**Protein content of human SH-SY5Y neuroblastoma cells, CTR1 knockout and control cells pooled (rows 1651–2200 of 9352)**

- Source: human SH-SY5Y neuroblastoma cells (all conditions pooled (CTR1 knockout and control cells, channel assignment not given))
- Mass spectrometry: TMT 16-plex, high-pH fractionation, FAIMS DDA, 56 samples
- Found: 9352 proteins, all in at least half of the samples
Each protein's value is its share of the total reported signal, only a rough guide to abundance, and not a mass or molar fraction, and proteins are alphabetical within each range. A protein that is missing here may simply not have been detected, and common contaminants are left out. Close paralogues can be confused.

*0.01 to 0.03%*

| gene name | protein |
| --- | --- |
| AARS2 | Alanine--tRNA ligase, mitochondrial |
| AASDHPPT | L-aminoadipate-semialdehyde dehydrogenase-phosphopantetheinyl transferase |
| ABCF3 | ATP-binding cassette sub-family F member 3 |
| ACAP2 | Arf-GAP with coiled-coil, ANK repeat and PH domain-containing protein 2 |
| ACAT2 | Acetyl-CoA acetyltransferase, cytosolic |
| ACBD3 | Golgi resident protein GCP60 |
| ACOT9 | Acyl-coenzyme A thioesterase 9, mitochondrial |
| ACOX1 | Peroxisomal acyl-coenzyme A oxidase 1 |
| ADD3 | Gamma-adducin |
| ADGRL2 | Adhesion G protein-coupled receptor L2 |
| ADO | 2-aminoethanethiol dioxygenase |
| AGO2 | Protein argonaute-2 |
| AIP | AH receptor-interacting protein |
| AK3 | GTP:AMP phosphotransferase AK3, mitochondrial |
| AKR7A2 | Aflatoxin B1 aldehyde reductase member 2 |
| ALDH16A1 | Aldehyde dehydrogenase family 16 member A1 |
| ALDH3A2 | Aldehyde dehydrogenase family 3 member A2 |
| ANAPC1 | Anaphase-promoting complex subunit 1 |
| ANAPC7 | Anaphase-promoting complex subunit 7 |
| ANLN | Anillin |
| AP2M1 | AP-2 complex subunit mu |
| APPL1 | DCC-interacting protein 13-alpha |
| ARFGEF1 | Brefeldin A-inhibited guanine nucleotide-exchange protein 1 |
| ARGLU1 | Arginine and glutamate-rich protein 1 |
| ARHGAP5 | Rho GTPase-activating protein 5 |
| ARID4B | AT-rich interactive domain-containing protein 4B |
| ARL3 | ADP-ribosylation factor-like protein 3 |
| ARL8A | ADP-ribosylation factor-like protein 8A |
| ARPC3 | Actin-related protein 2/3 complex subunit 3 |
| AS3MT | Arsenite methyltransferase |
| ASL | Argininosuccinate lyase |
| ATAD2 | ATPase family AAA domain-containing protein 2 |
| ATL1 | Atlastin-1 |
| ATP11C | Phospholipid-transporting ATPase IG |
| ATP1B1 | Sodium/potassium-transporting ATPase subunit beta-1 |
| ATP2B4 | Plasma membrane calcium-transporting ATPase 4 |
| ATP6V0A1 | V-type proton ATPase 116 kDa subunit a 1 |
| ATXN2 | Ataxin-2 |
| BABAM1 | BRISC and BRCA1-A complex member 1 |
| BCCIP | BRCA2 and CDKN1A-interacting protein |
| BCKDHA | 2-oxoisovalerate dehydrogenase subunit alpha, mitochondrial |
| BIN1 | Myc box-dependent-interacting protein 1 |
| BPNT1 | 3'(2'),5'-bisphosphate nucleotidase 1 |
| BSG | Basigin |
| BUB1B | Mitotic checkpoint serine/threonine-protein kinase BUB1 beta |
| C1QBP | Complement component 1 Q subcomponent-binding protein, mitochondrial |
| CAMK2D | Calcium/calmodulin-dependent protein kinase type II subunit delta |
| CASK | Peripheral plasma membrane protein CASK |
| CBL | E3 ubiquitin-protein ligase CBL |
| CBX1 | Chromobox protein homolog 1 |
| CBX3 | Chromobox protein homolog 3 |
| CBX5 | Chromobox protein homolog 5 |
| CBX8 | Chromobox protein homolog 8 |
| CCDC91 | Coiled-coil domain-containing protein 91 |
| CCDC93 | Coiled-coil domain-containing protein 93 |
| CCZ1B | Vacuolar fusion protein CCZ1 homolog B |
| CDC16 | Cell division cycle protein 16 homolog |
| CDC23 | Cell division cycle protein 23 homolog |
| CDC40 | Pre-mRNA-processing factor 17 |
| CDC42 | Cell division control protein 42 homolog |
| CDH2 | Cadherin-2 |
| CDK5RAP3 | CDK5 regulatory subunit-associated protein 3 |
| CFL2 | Cofilin-2 |
| CHAF1A | Chromatin assembly factor 1 subunit A |
| CHAF1B | Chromatin assembly factor 1 subunit B |
| CHID1 | Chitinase domain-containing protein 1 |
| CHMP1B | Charged multivesicular body protein 1b |
| CHMP2A | Charged multivesicular body protein 2a |
| CHMP4B | Charged multivesicular body protein 4b |
| CHMP5 | Charged multivesicular body protein 5 |
| CIAPIN1 | Anamorsin |
| CLGN | Calmegin |
| CLIP2 | CAP-Gly domain-containing linker protein 2 |
| CMAS | N-acylneuraminate cytidylyltransferase |
| CMTR1 | Cap-specific mRNA (nucleoside-2'-O-)-methyltransferase 1 |
| CNBP | CCHC-type zinc finger nucleic acid binding protein |
| CNOT3 | CCR4-NOT transcription complex subunit 3 |
| COA7 | Cytochrome c oxidase assembly factor 7 |
| COG1 | Conserved oligomeric Golgi complex subunit 1 |
| COG3 | Conserved oligomeric Golgi complex subunit 3 |
| COG4 | Conserved oligomeric Golgi complex subunit 4 |
| COG7 | Conserved oligomeric Golgi complex subunit 7 |
| COMT | Catechol O-methyltransferase |
| COPS5 | COP9 signalosome complex subunit 5 |
| COX6C | Cytochrome c oxidase subunit 6C |
| CPSF2 | Cleavage and polyadenylation specificity factor subunit 2 |
| CPSF7 | Cleavage and polyadenylation specificity factor subunit 7 |
| CROCC | Rootletin |
| CRTAP | Cartilage-associated protein |
| CRYZ | Quinone oxidoreductase |
| CSNK1A1 | Casein kinase I isoform alpha |
| CSNK2A1 | Casein kinase II subunit alpha |
| CTCF | Transcriptional repressor CTCF |
| CTSC | Dipeptidyl peptidase 1 |
| CUL4A | Cullin-4A |
| CYB5R3 | NADH-cytochrome b5 reductase 3 |
| DACH1 | Dachshund homolog 1 |
| DAP3 | Small ribosomal subunit protein mS29 |
| DBI | Acyl-CoA-binding protein |
| DCAF1 | DDB1- and CUL4-associated factor 1 |
| DCAF13 | DDB1- and CUL4-associated factor 13 |
| DCTN3 | Dynactin subunit 3 |
| DCUN1D1 | DCN1-like protein 1 |
| DDAH2 | Putative hydrolase DDAH2 |
| DDT | D-dopachrome decarboxylase |
| DDX20 | Probable ATP-dependent RNA helicase DDX20 |
| DDX54 | ATP-dependent RNA helicase DDX54 |
| DDX56 | Probable ATP-dependent RNA helicase DDX56 |
| DENR | Density-regulated protein |
| DFFA | DNA fragmentation factor subunit alpha |
| DHFR | Dihydrofolate reductase |
| DHX37 | Probable ATP-dependent RNA helicase DHX37 |
| DHX38 | Pre-mRNA-splicing factor ATP-dependent RNA helicase PRP16 |
| DHX40 | Probable ATP-dependent RNA helicase DHX40 |
| DHX57 | Putative ATP-dependent RNA helicase DHX57 |
| DIAPH2 | Protein diaphanous homolog 2 |
| DIMT1 | Dimethyladenosine transferase |
| DIP2B | Disco-interacting protein 2 homolog B |
| DLG1 | Disks large homolog 1 |
| DNAJB11 | DnaJ homolog subfamily B member 11 |
| DNAJC10 | DnaJ homolog subfamily C member 10 |
| DOCK6 | Dedicator of cytokinesis protein 6 |
| DPP9 | Dipeptidyl peptidase 9 |
| DRG1 | Developmentally-regulated GTP-binding protein 1 |
| DRG2 | Developmentally-regulated GTP-binding protein 2 |
| EEF1E1 | Eukaryotic translation elongation factor 1 epsilon-1 |
| EEFSEC | Selenocysteine-specific elongation factor |
| EFHD2 | EF-hand domain-containing protein D2 |
| EHBP1 | EH domain-binding protein 1 |
| EIF3J | Eukaryotic translation initiation factor 3 subunit J |
| EIF3K | Eukaryotic translation initiation factor 3 subunit K |
| ELMOD2 | ELMO domain-containing protein 2 |
| ELOC | Elongin-C |
| EMC7 | Endoplasmic reticulum membrane protein complex subunit 7 |
| EMG1 | Ribosomal RNA small subunit methyltransferase NEP1 |
| ENSA | Alpha-endosulfine |
| ENY2 | Transcription and mRNA export factor ENY2 |
| ERCC6L | DNA excision repair protein ERCC-6-like |
| ERI1 | 3'-5' exoribonuclease 1 |
| ERI3 | ERI1 exoribonuclease 3 |
| ERLIN1 | Erlin-1 |
| ESD | S-formylglutathione hydrolase |
| ESF1 | ESF1 homolog |
| ETFA | Electron transfer flavoprotein subunit alpha, mitochondrial |
| EWSR1 | RNA-binding protein EWS |
| EXOC3 | Exocyst complex component 3 |
| EXOSC2 | Exosome complex component RRP4 |
| FAF1 | FAS-associated factor 1 |
| FAM114A2 | Protein FAM114A2 |
| FAM91A1 | Protein FAM91A1 |
| FAM98B | Protein FAM98B |
| FANCD2 | Fanconi anemia group D2 protein |
| FAR1 | Fatty acyl-CoA reductase 1 |
| FARP1 | FERM, ARHGEF and pleckstrin domain-containing protein 1 |
| FAU | Ubiquitin-like FUBI-ribosomal protein eS30 fusion protein |
| FDPS | Farnesyl pyrophosphate synthase |
| FKBP8 | Peptidyl-prolyl cis-trans isomerase FKBP8 |
| FKBP9 | Peptidyl-prolyl cis-trans isomerase FKBP9 |
| FMR1 | Fragile X messenger ribonucleoprotein 1 |
| FN1 | Fibronectin |
| FNBP1L | Formin-binding protein 1-like |
| FOXK1 | Forkhead box protein K1 |
| FRYL | Protein furry homolog-like |
| FSD1 | Fibronectin type III and SPRY domain-containing protein 1 |
| GAK | Cyclin-G-associated kinase |
| GALNT7 | N-acetylgalactosaminyltransferase 7 |
| GAR1 | H/ACA ribonucleoprotein complex subunit 1 |
| GATD3B | Glutamine amidotransferase-like class 1 domain-containing protein 3B, mitochondrial |
| GBA1 | Lysosomal acid glucosylceramidase |
| GBF1 | Golgi-specific brefeldin A-resistance guanine nucleotide exchange factor 1 |
| GCDH | Glutaryl-CoA dehydrogenase, mitochondrial |
| GCLC | Glutamate--cysteine ligase catalytic subunit |
| GGH | Gamma-glutamyl hydrolase |
| GLYR1 | Cytokine-like nuclear factor N-PAC |
| GMFB | Glia maturation factor beta |
| GMPR2 | GMP reductase 2 |
| GNE | Bifunctional UDP-N-acetylglucosamine 2-epimerase/N-acetylmannosamine kinase |
| GNPAT | Dihydroxyacetone phosphate acyltransferase |
| GOLGA3 | Golgin subfamily A member 3 |
| GOLIM4 | Golgi integral membrane protein 4 |
| GPATCH4 | G patch domain-containing protein 4 |
| GRHPR | Glyoxylate reductase/hydroxypyruvate reductase |
| GSDME | Gasdermin-E |
| GSN | Gelsolin |
| GSR | Glutathione reductase, mitochondrial |
| GSTK1 | Glutathione S-transferase kappa 1 |
| GTF2E2 | Transcription initiation factor IIE subunit beta |
| GTF2F1 | General transcription factor IIF subunit 1 |
| H1-0 | Histone H1.0 |
| HACD3 | Very-long-chain (3R)-3-hydroxyacyl-CoA dehydratase 3 |
| HAT1 | Histone acetyltransferase type B catalytic subunit |
| HAUS6 | HAUS augmin-like complex subunit 6 |
| HEATR5A | HEAT repeat-containing protein 5A |
| HECTD4 | Probable E3 ubiquitin-protein ligase HECTD4 |
| HELLS | Lymphoid-specific helicase |
| HERC4 | Probable E3 ubiquitin-protein ligase HERC4 |
| HEXA | Beta-hexosaminidase subunit alpha |
| HINT1 | Adenosine 5'-monophosphoramidase HINT1 |
| HIP1 | Huntingtin-interacting protein 1 |
| HIP1R | Huntingtin-interacting protein 1-related protein |
| HMGB3 | High mobility group protein B3 |
| HMGCS1 | Hydroxymethylglutaryl-CoA synthase, cytoplasmic |
| HMGN1 | Non-histone chromosomal protein HMG-14 |
| HNRNPLL | Heterogeneous nuclear ribonucleoprotein L-like |
| HOOK3 | Protein Hook homolog 3 |
| HPCAL1 | Hippocalcin-like protein 1 |
| HSP90AB4P | Putative heat shock protein HSP 90-beta 4 |
| HSPA14 | Heat shock 70 kDa protein 14 |
| ILK | Scaffold protein ILK |
| ILVBL | 2-hydroxyacyl-CoA lyase 2 |
| INPPL1 | Phosphatidylinositol 3,4,5-trisphosphate 5-phosphatase 2 |
| INTS13 | Integrator complex subunit 13 |
| INTS4 | Integrator complex subunit 4 |
| IRF2BP1 | Interferon regulatory factor 2-binding protein 1 |
| IRF2BPL | Probable E3 ubiquitin-protein ligase IRF2BPL |
| IRGQ | Immunity-related GTPase family Q protein |
| ITPA | Inosine triphosphate pyrophosphatase |
| ITPR2 | Inositol 1,4,5-trisphosphate-gated calcium channel ITPR2 |
| ITSN1 | Intersectin-1 |
| IWS1 | Protein IWS1 homolog |
| KIF2C | Kinesin-like protein KIF2C |
| KIF3A | Kinesin-like protein KIF3A |
| KIF3B | Kinesin-like protein KIF3B |
| KLC2 | Kinesin light chain 2 |
| KLHL13 | Kelch-like protein 13 |
| KNOP1 | Lysine-rich nucleolar protein 1 |
| LAMP1 | Lysosome-associated membrane glycoprotein 1 |
| LAMTOR2 | Ragulator complex protein LAMTOR2 |
| LANCL1 | Glutathione S-transferase LANCL1 |
| LARP4 | La-related protein 4 |
| LARP4B | La-related protein 4B |
| LASP1 | LIM and SH3 domain protein 1 |
| LBR | Delta(14)-sterol reductase LBR |
| LCMT1 | Leucine carboxyl methyltransferase 1 |
| LEMD2 | LEM domain-containing protein 2 |
| LMO7 | LIM domain only protein 7 |
| LNPK | Endoplasmic reticulum junction formation protein lunapark |
| LPIN1 | Phosphatidate phosphatase LPIN1 |
| LRBA | Lipopolysaccharide-responsive and beige-like anchor protein |
| LRCH2 | Leucine-rich repeat and calponin homology domain-containing protein 2 |
| LSG1 | Large subunit GTPase 1 homolog |
| LSM4 | U6 snRNA-associated Sm-like protein LSm4 |
| LUC7L | Putative RNA-binding protein Luc7-like 1 |
| LUZP1 | Leucine zipper protein 1 |
| LYAR | Cell growth-regulating nucleolar protein |
| M6PR | Cation-dependent mannose-6-phosphate receptor |
| MAD2L1 | Mitotic spindle assembly checkpoint protein MAD2A |
| MAP2K1 | Dual specificity mitogen-activated protein kinase kinase 1 |
| MAP4K4 | Mitogen-activated protein kinase kinase kinase kinase 4 |
| MAPRE2 | Microtubule-associated protein RP/EB family member 2 |
| MARK3 | MAP/microtubule affinity-regulating kinase 3 |
| MCMBP | Mini-chromosome maintenance complex-binding protein |
| MED12 | Mediator of RNA polymerase II transcription subunit 12 |
| MEPCE | 7SK snRNA methylphosphate capping enzyme |
| METAP1 | Methionine aminopeptidase 1 |
| METTL13 | eEF1A lysine and N-terminal methyltransferase |
| METTL2B | tRNA N(3)-cytidine methyltransferase METTL2B |
| METTL3 | N(6)-adenosine-methyltransferase catalytic subunit METTL3 |
| MEX3A | RNA-binding protein MEX3A |
| MFN1 | Mitofusin-1 |
| MFN2 | Mitofusin-2 |
| MGA | MAX gene-associated protein |
| MGST3 | Glutathione S-transferase 3, mitochondrial |
| MICAL1 | [F-actin]-monooxygenase MICAL1 |
| MINPP1 | Multiple inositol polyphosphate phosphatase 1 |
| MLH1 | DNA mismatch repair protein Mlh1 |
| MMS19 | MMS19 nucleotide excision repair protein homolog |
| MORC3 | MORC family CW-type zinc finger protein 3 |
| MOV10 | Helicase MOV-10 |
| MRC2 | C-type mannose receptor 2 |
| MRPL15 | Large ribosomal subunit protein uL15m |
| MRPL38 | Large ribosomal subunit protein mL38 |
| MRPL44 | Large ribosomal subunit protein mL44 |
| MRPL47 | Large ribosomal subunit protein uL29m |
| MRPS2 | Small ribosomal subunit protein uS2m |
| MRPS31 | Small ribosomal subunit protein mS31 |
| MSH3 | DNA mismatch repair protein Msh3 |
| MSI2 | RNA-binding protein Musashi homolog 2 |
| MTCH2 | Mitochondrial carrier homolog 2 |
| MTCL2 | Microtubule cross-linking factor 2 |
| MTHFD1L | Monofunctional C1-tetrahydrofolate synthase, mitochondrial |
| MTHFD2 | Bifunctional methylenetetrahydrofolate dehydrogenase/cyclohydrolase, mitochondrial |
| MYDGF | Myeloid-derived growth factor |
| MYG1 | MYG1 exonuclease |
| MYL6B | Myosin light chain 6B |
| MYO5A | Unconventional myosin-Va |
| NAA50 | N-alpha-acetyltransferase 50 |
| NANS | N-acetylneuraminate-9-phosphate synthase |
| NARS2 | Asparaginyl-tRNA synthetase |
| NBEA | Neurobeachin |
| NCAPG2 | Condensin-2 complex subunit G2 |
| NCLN | BOS complex subunit NCLN |
| NCOA7 | Nuclear receptor coactivator 7 |
| NCOR1 | Nuclear receptor corepressor 1 |
| NDUFAF2 | NADH dehydrogenase [ubiquinone] 1 alpha subcomplex assembly factor 2 |
| NDUFB6 | NADH dehydrogenase [ubiquinone] 1 beta subcomplex subunit 6 |
| NDUFS3 | NADH dehydrogenase [ubiquinone] iron-sulfur protein 3, mitochondrial |
| NDUFS5 | NADH dehydrogenase [ubiquinone] iron-sulfur protein 5 |
| NDUFS8 | NADH dehydrogenase [ubiquinone] iron-sulfur protein 8, mitochondrial |
| NEDD1 | Protein NEDD1 |
| NEDD8 | Ubiquitin-like protein NEDD8 |
| NELFB | Negative elongation factor B |
| NELFE | Negative elongation factor E |
| NENF | Neudesin |
| NFXL1 | NF-X1-type zinc finger protein NFXL1 |
| NHERF1 | Na(+)/H(+) exchange regulatory cofactor NHE-RF1 |
| NIBAN2 | Protein Niban 2 |
| NIF3L1 | NIF3-like protein 1 |
| NIFK | MKI67 FHA domain-interacting nucleolar phosphoprotein |
| NIP7 | 60S ribosome subunit biogenesis protein NIP7 homolog |
| NLN | Neurolysin, mitochondrial |
| NMD3 | 60S ribosomal export protein NMD3 |
| NOVA2 | RNA-binding protein Nova-2 |
| NQO1 | NAD(P)H dehydrogenase [quinone] 1 |
| NUDCD3 | NudC domain-containing protein 3 |
| NUDT21 | Cleavage and polyadenylation specificity factor subunit 5 |
| NUP50 | Nuclear pore complex protein Nup50 |
| NXF1 | Nuclear RNA export factor 1 |
| ORC2 | Origin recognition complex subunit 2 |
| ORC5 | Origin recognition complex subunit 5 |
| PACSIN2 | Protein kinase C and casein kinase substrate in neurons protein 2 |
| PAF1 | RNA polymerase II-associated factor 1 homolog |
| PAIP1 | Polyadenylate-binding protein-interacting protein 1 |
| PARD3 | Partitioning defective 3 homolog |
| PARG | Poly(ADP-ribose) glycohydrolase |
| PBDC1 | Protein PBDC1 |
| PCBP2 | Poly(rC)-binding protein 2 |
| PCCA | Propionyl-CoA carboxylase alpha chain, mitochondrial |
| PCNP | PEST proteolytic signal-containing nuclear protein |
| PDCD5 | Programmed cell death protein 5 |
| PDCD6 | Programmed cell death protein 6 |
| PDCL3 | Phosducin-like protein 3 |
| PDE12 | 2',5'-phosphodiesterase 12 |
| PDE3A | cGMP-inhibited 3',5'-cyclic phosphodiesterase 3A |
| PDLIM4 | PDZ and LIM domain protein 4 |
| PDPR | Pyruvate dehydrogenase phosphatase regulatory subunit, mitochondrial |
| PEX19 | Peroxisomal biogenesis factor 19 |
| PFN2 | Profilin-2 |
| PGAM5 | Serine/threonine-protein phosphatase PGAM5, mitochondrial |
| PGRMC2 | Membrane-associated progesterone receptor component 2 |
| PHC2 | Polyhomeotic-like protein 2 |
| PHF5A | PHD finger-like domain-containing protein 5A |
| PHOX2A | Paired mesoderm homeobox protein 2A |
| PIGT | GPI-anchor transamidase component PIGT |
| PIK3C3 | Phosphatidylinositol 3-kinase catalytic subunit type 3 |
| PIK3R4 | Phosphoinositide 3-kinase regulatory subunit 4 |
| PIP4K2C | Phosphatidylinositol 5-phosphate 4-kinase type-2 gamma |
| PITPNA | Phosphatidylinositol transfer protein alpha isoform |
| PLBD2 | Putative phospholipase B-like 2 |
| PLCB4 | 1-phosphatidylinositol 4,5-bisphosphate phosphodiesterase beta-4 |
| PLRG1 | Pleiotropic regulator 1 |
| PLXNA2 | Plexin-A2 |
| PLXNB2 | Plexin-B2 |
| PMVK | Phosphomevalonate kinase |
| PNKP | Bifunctional polynucleotide phosphatase/kinase |
| POGLUT1 | Protein O-glucosyltransferase 1 |
| POGLUT2 | Protein O-glucosyltransferase 2 |
| POLDIP2 | Polymerase delta-interacting protein 2 |
| POLR1E | DNA-directed RNA polymerase I subunit RPA49 |
| POLR2H | DNA-directed RNA polymerases I, II, and III subunit RPABC3 |
| POLRMT | DNA-directed RNA polymerase, mitochondrial |
| PPFIBP1 | Liprin-beta-1 |
| PPIE | Peptidyl-prolyl cis-trans isomerase E |
| PPIF | Peptidyl-prolyl cis-trans isomerase F, mitochondrial |
| PPIL3 | Peptidyl-prolyl cis-trans isomerase-like 3 |
| PPP1R9B | Neurabin-2 |
| PPP2R1B | Serine/threonine-protein phosphatase 2A 65 kDa regulatory subunit A beta isoform |
| PPP2R5E | Serine/threonine-protein phosphatase 2A 56 kDa regulatory subunit epsilon isoform |
| PPP3CA | Protein phosphatase 3 catalytic subunit alpha |
| PPWD1 | Peptidylprolyl isomerase domain and WD repeat-containing protein 1 |
| PRC1 | Protein regulator of cytokinesis 1 |
| PRCC | Proline-rich protein PRCC |
| PREPL | Prolyl endopeptidase-like |
| PRIM1 | DNA primase small subunit |
| PRIM2 | DNA primase large subunit |
| PRKAA1 | 5'-AMP-activated protein kinase catalytic subunit alpha-1 |
| PRKAG1 | 5'-AMP-activated protein kinase subunit gamma-1 |
| PRPF38A | Pre-mRNA-splicing factor 38A |
| PRPF38B | Pre-mRNA-splicing factor 38B |
| PRPS2 | Ribose-phosphate pyrophosphokinase 2 |
| PRPSAP1 | Phosphoribosyl pyrophosphate synthase-associated protein 1 |
| PRRC2B | Protein PRRC2B |
| PRSS12 | Neurotrypsin |
| PSMB1 | Proteasome subunit beta type-1 |
| PSMB4 | Proteasome subunit beta type-4 |
| PSMB6 | Proteasome subunit beta type-6 |
| PSMD10 | 26S proteasome non-ATPase regulatory subunit 10 |
| PSMD9 | 26S proteasome non-ATPase regulatory subunit 9 |
| PTGES2 | Prostaglandin E synthase 2 |
| PTPA | Serine/threonine-protein phosphatase 2A activator |
| PTPN12 | Tyrosine-protein phosphatase non-receptor type 12 |
| QSOX2 | Sulfhydryl oxidase 2 |
| RAB3D | Ras-related protein Rab-3D |
| RAB6A | Ras-related protein Rab-6A |
| RABGGTA | Geranylgeranyl transferase type-2 subunit alpha |
| RABL6 | Rab-like protein 6 |
| RAI1 | Retinoic acid-induced protein 1 |
| RAP1B | Ras-related protein Rap-1b |
| RBBP5 | Retinoblastoma-binding protein 5 |
| RBBP6 | E3 ubiquitin-protein ligase RBBP6 |
| RBM15 | RNA-binding protein 15 |
| RBM17 | Splicing factor 45 |
| RBM27 | RNA-binding protein 27 |
| RBM34 | RNA-binding protein 34 |
| RCL1 | RNA 3'-terminal phosphate cyclase-like protein |
| RCOR1 | REST corepressor 1 |
| REPS1 | RalBP1-associated Eps domain-containing protein 1 |
| RHOC | Rho-related GTP-binding protein RhoC |
| RHOT2 | Mitochondrial Rho GTPase 2 |
| RMDN1 | Regulator of microtubule dynamics protein 1 |
| RNASEH2B | Ribonuclease H2 subunit B |
| ROCK1 | Rho-associated protein kinase 1 |
| RP2 | Protein XRP2 |
| RPA2 | Replication protein A 32 kDa subunit |
| RPF2 | Ribosome production factor 2 homolog |
| RPL14 | Large ribosomal subunit protein eL14 |
| RPL38 | Large ribosomal subunit protein eL38 |
| RPRD2 | Regulation of nuclear pre-mRNA domain-containing protein 2 |
| RPS14 | Small ribosomal subunit protein uS11 |
| RPS20 | Small ribosomal subunit protein uS10 |
| RPTOR | Regulatory-associated protein of mTOR |
| RRP1 | Ribosomal RNA processing protein 1 homolog A |
| RTN3 | Reticulon-3 |
| SARS2 | Serine--tRNA ligase, mitochondrial |
| SBDS | Ribosome maturation protein SBDS |
| SBF1 | Myotubularin-related protein 5 |
| SBNO1 | Protein strawberry notch homolog 1 |
| SCML2 | Sex comb on midleg-like protein 2 |
| SCPEP1 | Retinoid-inducible serine carboxypeptidase |
| SEC61A1 | Protein transport protein Sec61 subunit alpha isoform 1 |
| SEH1L | Nucleoporin SEH1 |
| SETD3 | Actin-histidine N-methyltransferase |
| SETX | Probable helicase senataxin |
| SGPL1 | Sphingosine-1-phosphate lyase 1 |
| SH3GL1 | Endophilin-A2 |
| SH3GLB2 | Endophilin-B2 |
| SLC1A5 | Neutral amino acid transporter B(0) |
| SLC25A1 | Tricarboxylate transport protein, mitochondrial |
| SLC25A15 | Mitochondrial ornithine transporter 1 |
| SLC25A20 | Mitochondrial carnitine/acylcarnitine carrier protein |
| SLC27A4 | Long-chain fatty acid transport protein 4 |
| SLC3A2 | Amino acid transporter heavy chain SLC3A2 |
| SLC4A1AP | Kanadaptin |
| SMC5 | Structural maintenance of chromosomes protein 5 |
| SMC6 | Structural maintenance of chromosomes protein 6 |
| SMG1 | Serine/threonine-protein kinase SMG1 |
| SMPD4 | Sphingomyelin phosphodiesterase 4 |
| SNTB2 | Beta-2-syntrophin |
| SNX12 | Sorting nexin-12 |
| SNX7 | Sorting nexin-7 |
| SNX9 | Sorting nexin-9 |
| SPTLC1 | Serine palmitoyltransferase 1 |
| SRFBP1 | Serum response factor-binding protein 1 |
| SRGAP2 | SLIT-ROBO Rho GTPase-activating protein 2 |
| SRPK2 | SRSF protein kinase 2 |
| SRSF11 | Serine/arginine-rich splicing factor 11 |
| STAT3 | Signal transducer and activator of transcription 3 |
| STK4 | Serine/threonine-protein kinase 4 |
| STOML2 | Stomatin-like protein 2, mitochondrial |
| SUMO1 | Small ubiquitin-related modifier 1 |
| SUN1 | SUN domain-containing protein 1 |
| SWAP70 | Switch-associated protein 70 |
| TANC1 | Protein TANC1 |
| TARDBP | TAR DNA-binding protein 43 |
| TASOR2 | Protein TASOR 2 |
| TATDN1 | Deoxyribonuclease TATDN1 |
| TBC1D15 | TBC1 domain family member 15 |
| TBK1 | Serine/threonine-protein kinase TBK1 |
| TBL3 | Transducin beta-like protein 3 |
| TCAF1 | TRPM8 channel-associated factor 1 |
| TECR | Very-long-chain enoyl-CoA reductase |
| TEX10 | Testis-expressed protein 10 |
| THUMPD3 | tRNA (guanine(6)-N(2))-methyltransferase THUMP3 |
| TIMELESS | Protein timeless homolog |
| TIMM50 | Mitochondrial import inner membrane translocase subunit TIM50 |
| TIMM8B | Mitochondrial import inner membrane translocase subunit Tim8 B |
| TIPRL | TIP41-like protein |
| TKFC | Triokinase/FMN cyclase |
| TLE3 | Transducin-like enhancer protein 3 |
| TM9SF4 | Transmembrane 9 superfamily member 4 |
| TMA7 | Translation machinery-associated protein 7 |
| TMEM214 | Transmembrane protein 214 |
| TMEM33 | Transmembrane protein 33 |
| TMTC3 | Protein O-mannosyl-transferase TMTC3 |
| TMX1 | Thioredoxin-related transmembrane protein 1 |
| TNPO2 | Transportin-2 |
| TOMM40 | Mitochondrial import receptor subunit TOM40 homolog |
| TOR1AIP2 | Torsin-1A-interacting protein 2 |
| TPD52L2 | Tumor protein D54 |
| TRAPPC8 | Trafficking protein particle complex subunit 8 |
| TRIM24 | Transcription intermediary factor 1-alpha |
| TRMT5 | tRNA (guanine(37)-N(1))-methyltransferase |
| TSC2 | Tuberin |
| TSG101 | Tumor susceptibility gene 101 protein |
| TSNAX | Translin-associated protein X |
| TTC28 | Tetratricopeptide repeat protein 28 |
| TTLL12 | Tubulin--tyrosine ligase-like protein 12 |
| TUBA4A | Tubulin alpha-4A chain |
| TUBB4B | Tubulin beta-4B chain |
| TUBG1 | Tubulin gamma-1 chain |
| TUBGCP3 | Gamma-tubulin complex component 3 |
| TXLNG | Gamma-taxilin |
| TXNDC17 | Thioredoxin domain-containing protein 17 |
| UACA | Uveal autoantigen with coiled-coil domains and ankyrin repeats |
| UAP1 | UDP-N-acetylhexosamine pyrophosphorylase |
| UBA3 | NEDD8-activating enzyme E1 catalytic subunit |
| UBE2Z | Ubiquitin-conjugating enzyme E2 Z |
| UBE3C | Ubiquitin-protein ligase E3C |
| UBE4A | Ubiquitin conjugation factor E4 A |
| UBLCP1 | Ubiquitin-like domain-containing CTD phosphatase 1 |
| UBQLN4 | Ubiquilin-4 |
| UBR1 | E3 ubiquitin-protein ligase UBR1 |
| UBR2 | E3 ubiquitin-protein ligase UBR2 |
| UBXN7 | UBX domain-containing protein 7 |
| UQCRFS1 | Cytochrome b-c1 complex subunit Rieske, mitochondrial |
| UQCRH | Cytochrome b-c1 complex subunit 6, mitochondrial |
| URB1 | Nucleolar pre-ribosomal-associated protein 1 |
| USP19 | Ubiquitin carboxyl-terminal hydrolase 19 |
| USP8 | Ubiquitin carboxyl-terminal hydrolase 8 |
| UTP18 | U3 small nucleolar RNA-associated protein 18 homolog |
| VAT1L | Synaptic vesicle membrane protein VAT-1 homolog-like |
| VPS11 | Vacuolar protein sorting-associated protein 11 homolog |
| VPS18 | Vacuolar protein sorting-associated protein 18 homolog |
| VPS26A | Vacuolar protein sorting-associated protein 26A |
| VPS33A | Vacuolar protein sorting-associated protein 33A |
| VPS35L | VPS35 endosomal protein-sorting factor-like |
| VPS36 | Vacuolar protein-sorting-associated protein 36 |
| VPS45 | Vacuolar protein sorting-associated protein 45 |
| VPS50 | Syndetin |
| VPS51 | Vacuolar protein sorting-associated protein 51 homolog |
| VPS53 | Vacuolar protein sorting-associated protein 53 homolog |
| VRK1 | Serine/threonine-protein kinase VRK1 |
| VTA1 | Vacuolar protein sorting-associated protein VTA1 homolog |
| WAPL | Wings apart-like protein homolog |
| WASHC2A | WASH complex subunit 2A |
| WBP2 | WW domain-binding protein 2 |
| WDR18 | WD repeat-containing protein 18 |
| WDR26 | WD repeat-containing protein 26 |
| WDR33 | pre-mRNA 3' end processing protein WDR33 |
| WDR46 | WD repeat-containing protein 46 |
| WDR5 | WD repeat-containing protein 5 |
| WIZ | Protein Wiz |
| XRCC1 | DNA repair protein XRCC1 |
| YARS2 | Tyrosine--tRNA ligase, mitochondrial |
| ZC2HC1A | Zinc finger C2HC domain-containing protein 1A |
| ZC3H11A | Zinc finger CCCH domain-containing protein 11A |
| ZNF280C | Zinc finger protein 280C |
| ZNF622 | Cytoplasmic 60S subunit biogenesis factor ZNF622 |
| ZRANB2 | Zinc finger Ran-binding domain-containing protein 2 |
| ZZEF1 | Zinc finger ZZ-type and EF-hand domain-containing protein 1 |